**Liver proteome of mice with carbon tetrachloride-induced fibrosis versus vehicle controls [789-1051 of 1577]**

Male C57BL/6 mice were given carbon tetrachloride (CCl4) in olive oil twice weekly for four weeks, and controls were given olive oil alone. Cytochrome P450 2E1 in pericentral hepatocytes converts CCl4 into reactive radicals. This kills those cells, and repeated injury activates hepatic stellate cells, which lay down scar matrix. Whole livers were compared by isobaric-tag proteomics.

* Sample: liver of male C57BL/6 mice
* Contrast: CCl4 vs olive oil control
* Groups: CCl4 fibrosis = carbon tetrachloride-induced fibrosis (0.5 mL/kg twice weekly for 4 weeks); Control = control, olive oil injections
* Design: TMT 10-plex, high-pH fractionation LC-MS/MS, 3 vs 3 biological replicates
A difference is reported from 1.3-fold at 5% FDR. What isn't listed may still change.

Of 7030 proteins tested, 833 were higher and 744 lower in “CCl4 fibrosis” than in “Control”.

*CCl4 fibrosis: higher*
* Myosin light polypeptide 6 (Myl6); 1.6-fold, 3/3 agree, q=0.0001
* Acyl-coenzyme A thioesterase 9, mitochondrial (Acot9/Acot10); 1.6-fold, 3/3 agree, q=0.0001
* CDC42 small effector protein 1 (Cdc42se1); 1.6-fold, 3/3 agree, q=0.0001
* Y-box-binding protein 3 (Ybx3); 1.6-fold, 3/3 agree, q=0.0008
* NAD(P)H dehydrogenase [quinone] 1 (Nqo1); 1.6-fold, 3/3 agree, q=0.002
* Beta-galactoside alpha-2,6-sialyltransferase 1 (St6gal1); 1.6-fold, 3/3 agree, q=0.007
* Long-chain-fatty-acid--CoA ligase 4 (Acsl4); 1.6-fold, 3/3 agree, q=0.0005
* Thioredoxin-interacting protein (Txnip); 1.6-fold, 3/3 agree, q=0.0009
* Jupiter microtubule associated homolog 2 (Jpt2); 1.6-fold, 3/3 agree, q=0.0001
* Replication protein A 14 kDa subunit (Rpa3); 1.6-fold, 3/3 agree, q=0.0001
* Proto-oncogene vav (Vav1); 1.6-fold, 3/3 agree, q=0.003
* Integrin alpha-6 (Itga6); 1.6-fold, 3/3 agree, q=0.002
* NADPH oxidase 2 (Cybb); 1.6-fold, 3/3 agree, q=0.002
* CapZ-interacting protein (Rcsd1); 1.6-fold, 3/3 agree, q=0.0002
* Myosin-9 (Myh9); 1.6-fold, 3/3 agree, q=0.0001
* Tropomyosin beta chain (Tpm2); 1.6-fold, 3/3 agree, q=0.001
* Peptidyl-prolyl cis-trans isomerase FKBP5 (Fkbp5); 1.6-fold, 3/3 agree, q=0.0007
* Protein HTATIP2 (Htatip2); 1.6-fold, 3/3 agree, q=0.0002
* Nidogen-2 (Nid2); 1.6-fold, 3/3 agree, q=0.0005
* Sialoadhesin (Siglec1); 1.6-fold, 3/3 agree, q=0.0001
* Protein kinase C delta type (Prkcd); 1.6-fold, 3/3 agree, q=0.0006
* Serine palmitoyltransferase 2 (Sptlc2); 1.6-fold, 3/3 agree, q=0.0001
* PHD finger protein 20-like protein 1 (Phf20l1); 1.6-fold, 3/3 agree, q=0.004
* Multiple epidermal growth factor-like domains protein 9 (Megf9); 1.6-fold, 3/3 agree, q=0.0005
* Heme-binding protein 2 (Hebp2); 1.6-fold, 3/3 agree, q=0.008
* Fibronectin type III domain-containing protein 3B (Fndc3b); 1.6-fold, 3/3 agree, q=0.001
* Pleckstrin homology domain-containing family O member 2 (Plekho2); 1.5-fold, 3/3 agree, q=0.0006
* Cathepsin G (Ctsg); 1.5-fold, 3/3 agree, q=0.02
* Stimulator of interferon genes protein (Sting1); 1.5-fold, 3/3 agree, q=0.0005
* Bone marrow stromal antigen 2 (Bst2); 1.5-fold, 3/3 agree, q=0.01
* Fascin (Fscn1); 1.5-fold, 3/3 agree, q=0.0005
* Spectrin alpha chain, erythrocytic 1 (Spta1); 1.5-fold, 3/3 agree, q=0.03
* MAP kinase-activated protein kinase 5 (Mapkapk5); 1.5-fold, 3/3 agree, q=0.003
* Alpha-crystallin B chain (Cryab); 1.5-fold, 3/3 agree, q=0.0005
* Retinoic acid receptor responder protein 2 (Rarres2); 1.5-fold, 3/3 agree, q=0.03
* Dedicator of cytokinesis protein 11 (Dock11); 1.5-fold, 3/3 agree, q=0.006
* 1-acyl-sn-glycerol-3-phosphate acyltransferase delta (Agpat4); 1.5-fold, 3/3 agree, q=0.001
* Stonin-1 (Ston1); 1.5-fold, 3/3 agree, q=0.0001
* Rho GTPase-activating protein 30 (Arhgap30); 1.5-fold, 3/3 agree, q=0.0008
* CD180 antigen (Cd180); 1.5-fold, 3/3 agree, q=0.0007
* Inosine-5'-monophosphate dehydrogenase 1 (Impdh1); 1.5-fold, 3/3 agree, q=0.002
* DNA mismatch repair protein Msh2 (Msh2); 1.5-fold, 3/3 agree, q=0.0001
* Vesicle-associated membrane protein 4 (Vamp4); 1.5-fold, 3/3 agree, q=0.001
* Acyl-CoA synthetase short-chain family member 3, mitochondrial (Acss3); 1.5-fold, 3/3 agree, q=0.02
* Apoptosis-associated speck-like protein containing a CARD (Pycard); 1.5-fold, 3/3 agree, q=0.002
* IgE-binding protein (Iap); 1.5-fold, 3/3 agree, q=0.0004
* 14-3-3 protein eta (Ywhah); 1.5-fold, 3/3 agree, q=0.0001
* Immunoglobulin-like domain-containing receptor 2 (Ildr2); 1.5-fold, 3/3 agree, q=0.0006
* Phospholipid scramblase 1 (Plscr1); 1.5-fold, 3/3 agree, q=0.002
* Multifunctional procollagen lysine hydroxylase and glycosyltransferase LH3 (Plod3); 1.5-fold, 3/3 agree, q=0.0001
* Docking protein 1 (Dok1); 1.5-fold, 3/3 agree, q=0.001
* Anaphase-promoting complex subunit 2 (Anapc2); 1.5-fold, 3/3 agree, q=0.0002
* Laminin subunit gamma-1 (Lamc1); 1.5-fold, 3/3 agree, q=0.001
* Transmembrane protein 65 (Tmem65); 1.5-fold, 3/3 agree, q=0.001
* Receptor-interacting serine/threonine-protein kinase 3 (Ripk3); 1.5-fold, 3/3 agree, q=0.002
* Procollagen-lysine,2-oxoglutarate 5-dioxygenase 1 (Plod1); 1.5-fold, 3/3 agree, q=0.0004
* Myeloperoxidase (Mpo); 1.5-fold, 3/3 agree, q=0.02
* Bone morphogenetic protein 1 (Bmp1); 1.5-fold, 3/3 agree, q=0.0004
* Factor VII-activating protease (Habp2); 1.5-fold, 3/3 agree, q=0.002
* Ras-related protein Rap-2b (Rap2b); 1.5-fold, 3/3 agree, q=0.0003
* Multimerin-2 (Mmrn2); 1.5-fold, 3/3 agree, q=0.0004
* Frizzled-1 (Fzd1/Fzd7); 1.5-fold, 3/3 agree, q=0.0009
* Aldehyde dehydrogenase family 3 member B1 (Aldh3b1); 1.5-fold, 3/3 agree, q=0.0005
* Calcium/calmodulin-dependent protein kinase type 1 (Camk1); 1.5-fold, 3/3 agree, q=0.0002
* Ephrin type-A receptor 2 (Epha2); 1.5-fold, 3/3 agree, q=0.001
* Replication factor C subunit 5 (Rfc5); 1.5-fold, 3/3 agree, q=0.0005
* MORC family CW-type zinc finger protein 3 (Morc3); 1.5-fold, 3/3 agree, q=0.0007
* Origin recognition complex subunit 4 (Orc4); 1.5-fold, 3/3 agree, q=0.002
* Reelin (Reln); 1.5-fold, 3/3 agree, q=0.0002
* Tubulin beta-5 chain (Tubb5); 1.5-fold, 3/3 agree, q=0.0001
* GDP-fucose protein O-fucosyltransferase 4 (Fut11); 1.5-fold, 3/3 agree, q=0.002
* C4b-binding protein (C4bpa); 1.5-fold, 3/3 agree, q=0.001
* Replication factor C subunit 3 (Rfc3); 1.5-fold, 3/3 agree, q=0.0001
* Hematopoietic lineage cell-specific protein (Hcls1); 1.5-fold, 3/3 agree, q=0.002
* Centrosomal protein of 170 kDa (Cep170); 1.5-fold, 3/3 agree, q=0.0002
* Astrocytic phosphoprotein PEA-15 (Pea15); 1.5-fold, 3/3 agree, q=0.0004
* Atrial natriuretic peptide receptor 3 (Npr3); 1.5-fold, 3/3 agree, q=0.005
* CTP synthase 2 (Ctps2); 1.5-fold, 3/3 agree, q=0.0009
* Transcription factor MafK (Mafk); 1.5-fold, 3/3 agree, q=0.001
* Rho GTPase-activating protein 18 (Arhgap18); 1.5-fold, 3/3 agree, q=0.0004
* Phospholipid transfer protein (Pltp); 1.5-fold, 3/3 agree, q=0.01
* Heparan sulfate 2-O-sulfotransferase 1 (Hs2st1); 1.5-fold, 3/3 agree, q=0.0003
* CD166 antigen (Alcam); 1.5-fold, 3/3 agree, q=0.0007
* Alpha-protein kinase 1 (Alpk1); 1.5-fold, 3/3 agree, q=0.02
* Sodium/hydrogen exchanger 7 (Slc9a7); 1.5-fold, 3/3 agree, q=0.005
* Histone-lysine N-methyltransferase SETD7 (Setd7); 1.5-fold, 3/3 agree, q=0.002
* Neutrophil cytosol factor 1 (Ncf1); 1.5-fold, 3/3 agree, q=0.003
* Complement factor I (Cfi); 1.5-fold, 3/3 agree, q=0.003
* Serine/threonine-protein kinase 10 (Stk10); 1.5-fold, 3/3 agree, q=0.001
* Chloride intracellular channel protein 1 (Clic1); 1.5-fold, 3/3 agree, q=0.0005
* Ileal sodium/bile acid cotransporter (Slc10a2); 1.5-fold, 3/3 agree, q=0.001
* DNA polymerase epsilon subunit 4 (Pole4); 1.5-fold, 3/3 agree, q=0.005
* Serine protease inhibitor A3N (Serpina3n); 1.5-fold, 3/3 agree, q=0.006
* Alpha-galactosidase A (Gla); 1.5-fold, 3/3 agree, q=0.002
* Dihydropyrimidinase-related protein 3 (Dpysl3); 1.5-fold, 3/3 agree, q=0.003
* Beta/gamma crystallin domain-containing protein 3 (Crybg3); 1.5-fold, 3/3 agree, q=0.001
* Anaphase-promoting complex subunit 4 (Anapc4); 1.5-fold, 3/3 agree, q=0.0001
* Glycolipid transfer protein (Gltp); 1.5-fold, 3/3 agree, q=0.0004
* Kinesin light chain 1 (Klc1); 1.5-fold, 3/3 agree, q=0.0001
* Serum amyloid P-component (Apcs); 1.5-fold, 3/3 agree, q=0.01
* Adhesion G protein-coupled receptor E5 (Adgre5); 1.5-fold, 3/3 agree, q=0.0003
* FYN-binding protein 1 (Fyb1); 1.5-fold, 3/3 agree, q=0.01
* Endophilin-A2 (Sh3gl1); 1.5-fold, 3/3 agree, q=0.0001
* Rho guanine nucleotide exchange factor 16 (Arhgef16); 1.5-fold, 3/3 agree, q=0.0003
* Synaptic vesicle membrane protein VAT-1 homolog (Vat1); 1.5-fold, 3/3 agree, q=0.001
* One cut domain family member 3 (Onecut3); 1.5-fold, 3/3 agree, q=0.03
* Ribonucleoside-diphosphate reductase large subunit (Rrm1); 1.5-fold, 3/3 agree, q=0.0002
* Serine/threonine-protein kinase VRK1 (Vrk1); 1.5-fold, 3/3 agree, q=0.0003
* Acyl-coenzyme A thioesterase 3 (Acot3/Acot5); 1.5-fold, 3/3 agree, q=0.03
* Receptor expression-enhancing protein 5 (Reep5); 1.5-fold, 3/3 agree, q=0.0001
* Hydroxymethylglutaryl-CoA synthase, cytoplasmic (Hmgcs1); 1.5-fold, 3/3 agree, q=0.04
* Protein FAM76B (Fam76b); 1.5-fold, 3/3 agree, q=0.002
* Sp110 nuclear body protein (Sp110); 1.5-fold, 3/3 agree, q=0.002
* V-type proton ATPase 16 kDa proteolipid subunit c (Atp6v0c); 1.5-fold, 3/3 agree, q=0.0001
* Protein XRP2 (Rp2); 1.5-fold, 3/3 agree, q=0.0002
* Serine incorporator 3 (Serinc3); 1.5-fold, 3/3 agree, q=0.0003
* Filamin-C (Flnc); 1.5-fold, 3/3 agree, q=0.01
* ATPase inhibitor, mitochondrial (Atp5if1); 1.5-fold, 3/3 agree, q=0.0002
* B-cell lymphoma/leukemia 10 (Bcl10); 1.5-fold, 3/3 agree, q=0.0009
* Cell surface glycoprotein MUC18 (Mcam); 1.5-fold, 3/3 agree, q=0.0002
* Chromodomain Y-like protein (Cdyl); 1.5-fold, 3/3 agree, q=0.005
* DNA-directed RNA polymerases I and III subunit RPAC2 (Polr1d); 1.5-fold, 3/3 agree, q=0.0009
* Autotaxin (Enpp2); 1.5-fold, 3/3 agree, q=0.003
* PRKC apoptosis WT1 regulator protein (Pawr); 1.5-fold, 3/3 agree, q=0.0005
* ADP-ribosylation factor-like protein 6-interacting protein 6 (Arl6ip6); 1.5-fold, 3/3 agree, q=0.0006
* AMP deaminase 3 (Ampd3); 1.5-fold, 3/3 agree, q=0.004
* Anaphase-promoting complex subunit 1 (Anapc1); 1.5-fold, 3/3 agree, q=0.0002
* Signal peptidase complex catalytic subunit SEC11C (Sec11c); 1.5-fold, 3/3 agree, q=0.002
* Pleckstrin homology domain-containing family A member 2 (Plekha2); 1.5-fold, 3/3 agree, q=0.006
* C-C motif chemokine 6 (Ccl6); 1.5-fold, 3/3 agree, q=0.007
* Ribonuclease 4 (Rnase4); 1.5-fold, 3/3 agree, q=0.003
* Protein FAM185A (Fam185a); 1.5-fold, 3/3 agree, q=0.0005

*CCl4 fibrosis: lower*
* Dihydropyrimidinase (Dpys); 1.4-fold, 3/3 agree, q=0.001
* Pyrroline-5-carboxylate reductase 3 (Pycr3); 1.4-fold, 3/3 agree, q=0.0002
* Peroxisomal acyl-coenzyme A oxidase 1 (Acox1); 1.4-fold, 3/3 agree, q=0.0008
* Isocitrate dehydrogenase [NADP] cytoplasmic (Idh1); 1.4-fold, 3/3 agree, q=0.0002
* Ferrochelatase, mitochondrial (Fech); 1.4-fold, 3/3 agree, q=0.0005
* NAD(P)H-hydrate epimerase (Naxe); 1.4-fold, 3/3 agree, q=0.0005
* Cytochrome c oxidase subunit 7B, mitochondrial (Cox7b); 1.4-fold, 3/3 agree, q=0.0004
* Sodium- and chloride-dependent GABA transporter 2 (Slc6a13); 1.4-fold, 3/3 agree, q=0.0009
* Coagulation factor IX (F9); 1.4-fold, 3/3 agree, q=0.001
* Estradiol 17-beta-dehydrogenase 11 (Hsd17b11); 1.4-fold, 3/3 agree, q=0.0003
* Cytochrome c oxidase subunit 7A2, mitochondrial (Cox7a2); 1.4-fold, 3/3 agree, q=0.0004
* Transcriptional activator protein Pur-alpha (Pura); 1.4-fold, 3/3 agree, q=0.0002
* Diacylglycerol O-acyltransferase 1 (Dgat1); 1.4-fold, 3/3 agree, q=0.0002
* Neprilysin (Mme); 1.4-fold, 3/3 agree, q=0.03
* Glutaredoxin-related protein 5, mitochondrial (Glrx5); 1.4-fold, 3/3 agree, q=0.0005
* Ankyrin repeat and BTB/POZ domain-containing protein 2 (Abtb2); 1.4-fold, 3/3 agree, q=0.003
* ATP-binding cassette sub-family C member 6 (Abcc6); 1.4-fold, 3/3 agree, q=0.0001
* Mitochondrial 2-oxodicarboxylate carrier (Slc25a21); 1.4-fold, 3/3 agree, q=0.0003
* Transcription factor Gibbin (Ahdc1); 1.4-fold, 3/3 agree, q=0.002
* Methylmalonic aciduria type A homolog, mitochondrial (Mmaa); 1.4-fold, 3/3 agree, q=0.0003
* Peroxisomal 2,4-dienoyl-CoA reductase [(3E)-enoyl-CoA-producing] (Decr2); 1.4-fold, 3/3 agree, q=0.0005
* Nicotinamide/nicotinic acid mononucleotide adenylyltransferase 3 (Nmnat3); 1.4-fold, 3/3 agree, q=0.002
* Glycogen [starch] synthase, muscle (Gys1); 1.4-fold, 3/3 agree, q=0.0002
* U8 snoRNA-decapping enzyme (Nudt16); 1.4-fold, 3/3 agree, q=0.0002
* ATP synthase peripheral stalk subunit b, mitochondrial (Atp5pb); 1.4-fold, 3/3 agree, q=0.0004
* Ribonuclease T2-B (Rnaset2b/Rnaset2a); 1.4-fold, 3/3 agree, q=0.0002
* Girdin (Ccdc88a); 1.4-fold, 3/3 agree, q=0.009
* RNA-binding protein with multiple splicing 2 (Rbpms2); 1.4-fold, 3/3 agree, q=0.002
* E3 ubiquitin-protein ligase Praja-1 (Pja1); 1.4-fold, 3/3 agree, q=0.01
* Thiosulfate sulfurtransferase (Tst); 1.4-fold, 3/3 agree, q=0.0004
* Serine racemase (Srr); 1.4-fold, 3/3 agree, q=0.0003
* SEC14-like protein 2 (Sec14l2); 1.4-fold, 3/3 agree, q=0.0002
* Max-like protein X (Mlx); 1.4-fold, 3/3 agree, q=0.001
* T-cell activation inhibitor, mitochondrial (TCAIM); 1.4-fold, 3/3 agree, q=0.0005
* Ras-related protein Rap-2a (Rap2a); 1.4-fold, 3/3 agree, q=0.001
* D-aminoacyl-tRNA deacylase 1 (Dtd1); 1.4-fold, 3/3 agree, q=0.0006
* ATP synthase F(0) complex subunit f, mitochondrial (Atp5mf); 1.4-fold, 3/3 agree, q=0.0002
* Mannose-binding protein A (Mbl1); 1.4-fold, 3/3 agree, q=0.02
* Ethylmalonyl-CoA decarboxylase (Echdc1); 1.4-fold, 3/3 agree, q=0.0008
* Uncharacterized protein C14orf93 homolog (Q8K2W9); 1.4-fold, 3/3 agree, q=0.001
* Receptor-type tyrosine-protein phosphatase delta (Ptprd); 1.4-fold, 3/3 agree, q=0.005
* Na(+)/H(+) exchange regulatory cofactor NHE-RF1 (Nherf1); 1.4-fold, 3/3 agree, q=0.0002
* Hydroxyacylglutathione hydrolase, mitochondrial (Hagh); 1.4-fold, 3/3 agree, q=0.0004
* Sortilin (Sort1); 1.4-fold, 3/3 agree, q=0.005
* UDP-glucuronosyltransferase 1A6 (Ugt1a6); 1.4-fold, 3/3 agree, q=0.0004
* Phosphatidylserine synthase 1 (Ptdss1); 1.4-fold, 3/3 agree, q=0.001
* Cytosol aminopeptidase (Lap3); 1.4-fold, 3/3 agree, q=0.0002
* Lipoamide acyltransferase component of branched-chain alpha-keto acid dehydrogenase complex, mitochondrial (Dbt); 1.4-fold, 3/3 agree, q=0.0004
* Peroxisomal trans-2-enoyl-CoA reductase (Pecr); 1.4-fold, 3/3 agree, q=0.0002
* 2-amino-3-ketobutyrate coenzyme A ligase, mitochondrial (Gcat); 1.4-fold, 3/3 agree, q=0.001
* Uncharacterized protein C6orf132 homolog (Q91Z58); 1.4-fold, 3/3 agree, q=0.0003
* Cyclin-dependent kinase 4 inhibitor C (Cdkn2c); 1.4-fold, 3/3 agree, q=0.004
* Pyrethroid hydrolase Ces2a (Ces2a); 1.4-fold, 3/3 agree, q=0.001
* Nucleoside diphosphate kinase 3 (Nme3); 1.4-fold, 3/3 agree, q=0.0003
* Cystathionine gamma-lyase (Cth); 1.4-fold, 3/3 agree, q=0.004
* Mitochondrial dicarboxylate carrier (Slc25a10); 1.4-fold, 3/3 agree, q=0.008
* Fructose-bisphosphate aldolase C (Aldoc); 1.4-fold, 3/3 agree, q=0.006
* E3 ubiquitin-protein ligase MARCHF6 (Marchf6); 1.4-fold, 3/3 agree, q=0.0009
* Synaptosomal-associated protein 47 (Snap47); 1.4-fold, 3/3 agree, q=0.001
* Talin-2 (Tln2); 1.4-fold, 3/3 agree, q=0.0006
* Pyruvate dehydrogenase E1 component subunit alpha, somatic form, mitochondrial (Pdha1); 1.4-fold, 3/3 agree, q=0.0008
* Uridine phosphorylase 2 (Upp2); 1.4-fold, 3/3 agree, q=0.005
* Delta-1-pyrroline-5-carboxylate dehydrogenase, mitochondrial (Aldh4a1); 1.4-fold, 3/3 agree, q=0.001
* Acyl-protein thioesterase 1 (Lypla1); 1.4-fold, 3/3 agree, q=0.0002
* Protein S100-A1 (S100a1); 1.4-fold, 3/3 agree, q=0.001
* Hydroxylysine kinase (Hykk); 1.4-fold, 3/3 agree, q=0.0002
* Serine hydrolase RBBP9 (Rbbp9); 1.4-fold, 3/3 agree, q=0.0003
* Acetyl-CoA carboxylase 2 (Acacb); 1.4-fold, 3/3 agree, q=0.008
* Complex I assembly factor TMEM126B, mitochondrial (Tmem126b); 1.4-fold, 3/3 agree, q=0.0002
* Mitochondrial mRNA pseudouridine synthase Rpusd3 (Rpusd3); 1.4-fold, 3/3 agree, q=0.0006
* Arf-GAP with Rho-GAP domain, ANK repeat and PH domain-containing protein 3 (Arap3); 1.4-fold, 3/3 agree, q=0.03
* Glutamine amidotransferase-like class 1 domain-containing protein 3, mitochondrial (Gatd3); 1.4-fold, 3/3 agree, q=0.0005
* Protein MIX23 (Mix23); 1.4-fold, 3/3 agree, q=0.0002
* Mitoguardin 2 (Miga2); 1.4-fold, 3/3 agree, q=0.0007
* ATP-dependent (S)-NAD(P)H-hydrate dehydratase (Naxd); 1.4-fold, 3/3 agree, q=0.0004
* Ornithine transcarbamylase, mitochondrial (Otc); 1.4-fold, 3/3 agree, q=0.0003
* Microtubule-associated serine/threonine-protein kinase 3 (Mast3); 1.4-fold, 3/3 agree, q=0.02
* Asialoglycoprotein receptor 2 (Asgr2); 1.4-fold, 3/3 agree, q=0.0003
* Pleckstrin homology domain-containing family H member 1 (Plekhh1); 1.4-fold, 3/3 agree, q=0.002
* Cytochrome c oxidase subunit 2 (Mtco2); 1.4-fold, 3/3 agree, q=0.0005
* Protein jagunal homolog 1 (Jagn1); 1.4-fold, 3/3 agree, q=0.006
* Cx9C motif-containing protein 4 (Cmc4); 1.4-fold, 3/3 agree, q=0.0006
* Dol-P-Glc:Glc(2)Man(9)GlcNAc(2)-PP-Dol alpha-1,2-glucosyltransferase (Alg10b); 1.4-fold, 3/3 agree, q=0.01
* Sterol regulatory element-binding protein cleavage-activating protein (Scap); 1.4-fold, 3/3 agree, q=0.0004
* CKLF-like MARVEL transmembrane domain-containing protein 4 (Cmtm4); 1.4-fold, 3/3 agree, q=0.008
* GTP cyclohydrolase 1 (Gch1); 1.4-fold, 3/3 agree, q=0.007
* 3'(2'),5'-bisphosphate nucleotidase 1 (Bpnt1); 1.4-fold, 3/3 agree, q=0.0003
* NAD-dependent protein deacetylase sirtuin-3 (Sirt3); 1.4-fold, 3/3 agree, q=0.0006
* H/ACA ribonucleoprotein complex subunit 3 (Nop10); 1.4-fold, 3/3 agree, q=0.002
* Ubiquitin-like modifier-activating enzyme ATG7 (Atg7); 1.4-fold, 3/3 agree, q=0.0003
* Dipeptidyl peptidase 2 (Dpp7); 1.4-fold, 3/3 agree, q=0.0002
* SH3 domain-binding protein 2 (Sh3bp2); 1.4-fold, 3/3 agree, q=0.0003
* Etoposide-induced protein 2.4 (Ei24); 1.4-fold, 3/3 agree, q=0.002
* Malate dehydrogenase, cytoplasmic (Mdh1); 1.4-fold, 3/3 agree, q=0.003
* Solute carrier family 2, facilitated glucose transporter member 2 (Slc2a2); 1.4-fold, 3/3 agree, q=0.01
* Glycerate kinase (Glyctk); 1.4-fold, 3/3 agree, q=0.0001
* Lamin-B2 (Lmnb2); 1.4-fold, 3/3 agree, q=0.0007
* Protein NipSnap homolog 1 (Nipsnap1); 1.4-fold, 3/3 agree, q=0.001
* 6-pyruvoyl tetrahydrobiopterin synthase (Pts); 1.4-fold, 3/3 agree, q=0.0005
* TBC1 domain family member 23 (Tbc1d23); 1.4-fold, 3/3 agree, q=0.009
* Dynamin-like GTPase OPA1, mitochondrial (Opa1); 1.4-fold, 3/3 agree, q=0.0003
* DNA-directed RNA polymerase, mitochondrial (Polrmt); 1.4-fold, 3/3 agree, q=0.0006
* Vitamin K epoxide reductase complex subunit 1 (Vkorc1); 1.4-fold, 3/3 agree, q=0.002
* Murinoglobulin-1 (Mug1); 1.4-fold, 3/3 agree, q=0.003
* Chloride channel protein 2 (Clcn2); 1.4-fold, 3/3 agree, q=0.0008
* Cytochrome c oxidase subunit 5A, mitochondrial (Cox5a); 1.4-fold, 3/3 agree, q=0.0001
* Haloacid dehalogenase-like hydrolase domain-containing 5 (Hdhd5); 1.4-fold, 3/3 agree, q=0.0004
* Glyoxylate reductase/hydroxypyruvate reductase (Grhpr); 1.4-fold, 3/3 agree, q=0.0005
* DENN domain-containing protein 1A (Dennd1a); 1.4-fold, 3/3 agree, q=0.0005
* Probable ATP-dependent RNA helicase DDX10 (Ddx10); 1.4-fold, 3/3 agree, q=0.002
* Histidine-rich glycoprotein (Hrg); 1.4-fold, 3/3 agree, q=0.004
* Serum amyloid A-4 protein (Saa4); 1.4-fold, 3/3 agree, q=0.05
* Unconventional myosin-VI (Myo6); 1.4-fold, 3/3 agree, q=0.0004
* Pyridoxal phosphate homeostasis protein (Plpbp); 1.4-fold, 3/3 agree, q=0.0004
* Oxaloacetate tautomerase FAHD1, mitochondrial (Fahd1); 1.4-fold, 3/3 agree, q=0.002
* Xaa-Pro aminopeptidase 3 (Xpnpep3); 1.4-fold, 3/3 agree, q=0.0001
* Cytochrome c oxidase subunit 6B1 (Cox6b1); 1.4-fold, 3/3 agree, q=0.0001
* Receptor expression-enhancing protein 6 (Reep6); 1.4-fold, 3/3 agree, q=0.001
* Prohibitin 1 (Phb1); 1.4-fold, 3/3 agree, q=0.0002
* Mitochondrial pyruvate carrier 2 (Mpc2); 1.4-fold, 3/3 agree, q=0.0004
* Coagulation factor VII (F7); 1.4-fold, 3/3 agree, q=0.001
* Arylamine N-acetyltransferase 2 (Nat2); 1.4-fold, 3/3 agree, q=0.0003
* N-acyl-aromatic-L-amino acid amidohydrolase (carboxylate-forming) (Acy3); 1.4-fold, 3/3 agree, q=0.0005
* 3-mercaptopyruvate sulfurtransferase (Mpst); 1.4-fold, 3/3 agree, q=0.0002
* Thiamine pyrophosphokinase 1 (Tpk1); 1.4-fold, 3/3 agree, q=0.0002
* Isoamyl acetate-hydrolyzing esterase 1 homolog (Iah1); 1.4-fold, 3/3 agree, q=0.0009
* Centrosomal protein of 131 kDa (Cep131); 1.4-fold, 3/3 agree, q=0.006
* Gamma-glutamylaminecyclotransferase (Ggact); 1.4-fold, 3/3 agree, q=0.0004
* Cytochrome b-c1 complex subunit 8 (Uqcrq); 1.4-fold, 3/3 agree, q=0.0007
* Electron transfer flavoprotein subunit alpha, mitochondrial (Etfa); 1.4-fold, 3/3 agree, q=0.001
* Carbonic anhydrase-related protein (Ca8); 1.4-fold, 3/3 agree, q=0.003